Title: Proteins co-purifying with RPS3 from cultured human cells

RPS3 (uS3) is a protein of the small 40S ribosomal subunit. Here it was captured on magnetic beads from untreated cultured human cells and compared with a control pull-down, to define which proteins come down with it. The experiment is the untreated baseline for a study of how arginine-rich dipeptide repeats from the ALS-linked C9ORF72 expansion affect ribosomes.

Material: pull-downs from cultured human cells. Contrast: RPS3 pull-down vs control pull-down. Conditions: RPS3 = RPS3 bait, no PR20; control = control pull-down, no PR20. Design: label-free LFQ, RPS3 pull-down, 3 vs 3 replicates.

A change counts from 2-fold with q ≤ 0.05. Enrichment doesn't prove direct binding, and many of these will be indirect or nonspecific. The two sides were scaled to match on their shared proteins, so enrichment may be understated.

Of 291 proteins compared, 106 were enriched.

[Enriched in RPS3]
  RPS18 – Small ribosomal subunit protein uS13 [P62269]	710-fold, 3/3 agree, q=7e-06
  RPS20 – Small ribosomal subunit protein uS10 [P60866]	550-fold, 3/3 agree, q=8e-06
  RPS9 – Small ribosomal subunit protein uS4 [P46781]	530-fold, 3/3 agree, q=7e-06
  RPS25 – Small ribosomal subunit protein eS25 [P62851]	510-fold, 3/3 agree, q=8e-06
  RPS3A – Small ribosomal subunit protein eS1 [P61247]	440-fold, 3/3 agree, q=7e-06
  RPS11 – Small ribosomal subunit protein uS17 [P62280]	400-fold, 3/3 agree, q=6e-07
  RPS16 – Small ribosomal subunit protein uS9 [P62249]	280-fold, 3/3 agree, q=6e-07
  RPS2 – Small ribosomal subunit protein uS5 [P15880]	250-fold, 3/3 agree, q=6e-07
  DHX9 – ATP-dependent RNA helicase A [Q08211]	240-fold, 3/3 agree, q=6e-07
  RPS3 – Small ribosomal subunit protein uS3 [P23396]	200-fold, 3/3 agree, q=2e-05
  RPS4X – Small ribosomal subunit protein eS4, X isoform [P62701]	160-fold, 3/3 agree, q=6e-07
  RPS6 – Small ribosomal subunit protein eS6 [P62753]	150-fold, 3/3 agree, q=2e-06
  RPS23 – Small ribosomal subunit protein uS12 [P62266]	110-fold, 3/3 agree, q=7e-06
  RPS13 – Small ribosomal subunit protein uS15 [P62277]	110-fold, 3/3 agree, q=9e-07
  RPS8 – Small ribosomal subunit protein eS8 [P62241]	110-fold, 3/3 agree, q=6e-07
  RPS12 – Small ribosomal subunit protein eS12 [P25398]	94-fold, 3/3 agree, q=6e-07
  RPL4 – Large ribosomal subunit protein uL4 [P36578]	90-fold, 3/3 agree, q=5e-05
  RPL24 – Large ribosomal subunit protein eL24 [P83731]	86-fold, 3/3 agree, q=7e-05
  RPL23A – Large ribosomal subunit protein uL23 [P62750]	84-fold, 3/3 agree, q=2e-05
  RPL7 – Large ribosomal subunit protein uL30 [P18124]	82-fold, 3/3 agree, q=3e-06
  RPL32 – Large ribosomal subunit protein eL32 [P62910]	72-fold, 3/3 agree, q=9e-07
  RPL10A – Large ribosomal subunit protein uL1 [P62906]	68-fold, 3/3 agree, q=6e-07
  RPL14 – Large ribosomal subunit protein eL14 [P50914]	58-fold, 3/3 agree, q=7e-06
  RPSA – Small ribosomal subunit protein uS2 [P08865]	44-fold, 3/3 agree, q=0.002
  RPS5 – Small ribosomal subunit protein uS7 [P46782]	43-fold, 3/3 agree, q=7e-05
  RPL5 – Large ribosomal subunit protein uL18 [P46777]	43-fold, 3/3 agree, q=3e-05
  ILF3 – Interleukin enhancer-binding factor 3 [Q12906]	34-fold, 3/3 agree, q=0.0002
  RPL3 – Large ribosomal subunit protein uL3 [P39023]	33-fold, 3/3 agree, q=1e-05
  RPL7A – Large ribosomal subunit protein eL8 [P62424]	32-fold, 3/3 agree, q=0.0003
  ILF2 – Interleukin enhancer-binding factor 2 [Q12905]	30-fold, 3/3 agree, q=0.0002
  RPL6 – Large ribosomal subunit protein eL6 [Q02878]	25-fold, 3/3 agree, q=7e-06
  RPL18 – Large ribosomal subunit protein eL18 [Q07020]	25-fold, 3/3 agree, q=8e-05
  RPL27A – Large ribosomal subunit protein uL15 [P46776]	24-fold, 3/3 agree, q=0.0009
  DHX30 – ATP-dependent RNA helicase DHX30 [Q7L2E3]	22-fold, 3/3 agree, q=8e-06
  PRRC2C – Protein PRRC2C [Q9Y520]	21-fold, 3/3 agree, q=3e-05
  RPLP2 – Large ribosomal subunit protein P2 [P05387]	17-fold, 3/3 agree, q=4e-06
  RPL12 – Large ribosomal subunit protein uL11 [P30050]	16-fold, 3/3 agree, q=3e-05
  RPL13 – Large ribosomal subunit protein eL13 [P26373]	15-fold, 3/3 agree, q=0.0003
  LARP1 – La-related protein 1 [Q6PKG0]	13-fold, 3/3 agree, q=8e-05
  RPLP0/RPLP0P6 – Large ribosomal subunit protein uL10 [P05388]	13-fold, 3/3 agree, q=3e-05
  RPL10/RPL10L – Large ribosomal subunit protein uL16 [P27635]	13-fold, 3/3 agree, q=0.004
  RPL13A – Large ribosomal subunit protein uL13 [P40429]	11-fold, 3/3 agree, q=0.0001
  NCL – Nucleolin [P19338]	11-fold, 3/3 agree, q=0.0004
  POP1 – Ribonucleases P/MRP protein subunit POP1 [Q99575]	10-fold, 3/3 agree, q=0.0003
  RPS10/RPS10P5 – Small ribosomal subunit protein eS10 [P46783]	9.7-fold, 3/3 agree, q=0.0007
  RPL28 – Large ribosomal subunit protein eL28 [P46779]	9.5-fold, 3/3 agree, q=0.0005
  RPL15 – Large ribosomal subunit protein eL15 [P61313]	9.1-fold, 3/3 agree, q=0.0004
  CAPRIN1 – Caprin-1 [Q14444]	7.7-fold, 3/3 agree, q=0.0008
  ZC3HAV1 – Zinc finger CCCH-type antiviral protein 1 [Q7Z2W4]	7.6-fold, 3/3 agree, q=0.0002
  SYNCRIP – Heterogeneous nuclear ribonucleoprotein Q [O60506]	6.8-fold, 3/3 agree, q=0.0002
  SET/SETSIP – Protein SET [Q01105]	6.4-fold, 3/3 agree, q=0.0003
  NPM1 – Nucleophosmin [P06748]	5.8-fold, 3/3 agree, q=0.002
  SERBP1 – SERPINE1 mRNA-binding protein 1 [Q8NC51]	5.4-fold, 3/3 agree, q=0.0006
  DDX21 – Nucleolar RNA helicase 2 [Q9NR30]	4.8-fold, 3/3 agree, q=0.0002
  RPL18A – Large ribosomal subunit protein eL20 [Q02543]	4.3-fold, 3/3 agree, q=0.001
  HNRNPU – Heterogeneous nuclear ribonucleoprotein U [Q00839]	4-fold, 3/3 agree, q=0.0003
  RSL1D1 – Ribosomal L1 domain-containing protein 1 [O76021]	3.6-fold, 3/3 agree, q=0.0003
  PLEC – Plectin [Q15149]	3.3-fold, 3/3 agree, q=0.005
  IGF2BP3 – Insulin-like growth factor 2 mRNA-binding protein 3 [O00425]	3.1-fold, 3/3 agree, q=0.007
  G3BP1 – Ras GTPase-activating protein-binding protein 1 [Q13283]	3-fold, 3/3 agree, q=0.002
  FAM98A – Protein FAM98A [Q8NCA5]	2.8-fold, 3/3 agree, q=0.01
  RBM14 – RNA-binding protein 14 [Q96PK6]	2.4-fold, 3/3 agree, q=0.002
  IGF2BP1 – Insulin-like growth factor 2 mRNA-binding protein 1 [Q9NZI8]	2.3-fold, 3/3 agree, q=0.02
  ELAVL1 – ELAV-like protein 1 [Q15717]	2.3-fold, 3/3 agree, q=0.004
  PABPC4 – Polyadenylate-binding protein 4 [Q13310]	2.2-fold, 3/3 agree, q=0.02
  RTCB – RNA-splicing ligase RtcB homolog [Q9Y3I0]	2.2-fold, 3/3 agree, q=0.01
  PABPC1/PABPC3 – Polyadenylate-binding protein 1 [P11940]	2.2-fold, 3/3 agree, q=0.04
  UPF1 – Regulator of nonsense transcripts 1 [Q92900]	2-fold, 3/3 agree, q=0.04

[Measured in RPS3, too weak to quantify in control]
  RPS14 – Small ribosomal subunit protein uS11 [P62263]	3/3 replicates
  RPS17 – Small ribosomal subunit protein eS17 [P08708]	3/3 replicates
  RPS15A – Small ribosomal subunit protein uS8 [P62244]	3/3 replicates
  RPL31 – Large ribosomal subunit protein eL31 [P62899]	3/3 replicates
  RPS29 – Small ribosomal subunit protein uS14 [P62273]	3/3 replicates
  RPL22 – Large ribosomal subunit protein eL22 [P35268]	3/3 replicates
  RPS28 – Small ribosomal subunit protein eS28 [P62857]	3/3 replicates
  RRP12 – RRP12-like protein [Q5JTH9]	3/3 replicates
  FAU – Ubiquitin-like FUBI-ribosomal protein eS30 fusion protein [P62861]	3/3 replicates
  TSR1 – Pre-rRNA-processing protein TSR1 homolog [Q2NL82]	3/3 replicates
  LTV1 – Protein LTV1 homolog [Q96GA3]	3/3 replicates
  BYSL – Bystin [Q13895]	3/3 replicates
  RPL11 – Large ribosomal subunit protein uL5 [P62913]	3/3 replicates
  RPL17 – Large ribosomal subunit protein uL22 [P18621]	3/3 replicates
  RPL36 – Large ribosomal subunit protein eL36 [Q9Y3U8]	3/3 replicates
  SRSF6 – Serine/arginine-rich splicing factor 6 [Q13247]	3/3 replicates
  DHX57 – Putative ATP-dependent RNA helicase DHX57 [Q6P158]	3/3 replicates
  RPL36AL/RPL36A – Ribosomal protein eL42-like [Q969Q0]	3/3 replicates
  RPL21 – Large ribosomal subunit protein eL21 [P46778]	3/3 replicates
  RPL27 – Large ribosomal subunit protein eL27 [P61353]	3/3 replicates
  RPS26/RPS26P11 – Small ribosomal subunit protein eS26 [P62854]	3/3 replicates
  RPS21 – Small ribosomal subunit protein eS21 [P63220]	3/3 replicates
  RPL30 – Large ribosomal subunit protein eL30 [P62888]	3/3 replicates
  H1-5 – Histone H1.5 [P16401]	3/3 replicates
  LYAR – Cell growth-regulating nucleolar protein [Q9NX58]	3/3 replicates
  NAP1L4 – Nucleosome assembly protein 1-like 4 [Q99733]	3/3 replicates
  PYM1 – Partner of Y14 and mago [Q9BRP8]	3/3 replicates
  DIMT1 – Dimethyladenosine transferase [Q9UNQ2]	3/3 replicates
  RPL37A – Large ribosomal subunit protein eL43 [P61513]	3/3 replicates
  SRP14 – Signal recognition particle 14 kDa protein [P37108]	3/3 replicates
  NOB1 – RNA-binding protein NOB1 [Q9ULX3]	3/3 replicates
  PSME3 – Proteasome activator complex subunit 3 [P61289]	3/3 replicates
  GNL3 – Guanine nucleotide-binding protein-like 3 [Q9BVP2]	3/3 replicates
  EBNA1BP2 – Probable rRNA-processing protein EBP2 [Q99848]	3/3 replicates
  MKI67 – Proliferation marker protein Ki-67 [P46013]	3/3 replicates
  RRP7A – Ribosomal RNA-processing protein 7 homolog A [Q9Y3A4]	3/3 replicates
  HNRNPR – Heterogeneous nuclear ribonucleoprotein R [O43390]	3/3 replicates
  SLX9 – Ribosome biogenesis protein SLX9 homolog [Q9NSI2]	3/3 replicates

Small-subunit proteins dominate the top of the list, and many large-subunit proteins are also strongly enriched, so whole ribosomes were probably captured, not RPS3 alone. The 40S maturation factors TSR1, LTV1, bystin (BYSL) and RRP12 appear only with the bait, which points to pre-40S particles. RNA-binding proteins such as DHX9 and ILF3 may be bridged to the bait by RNA.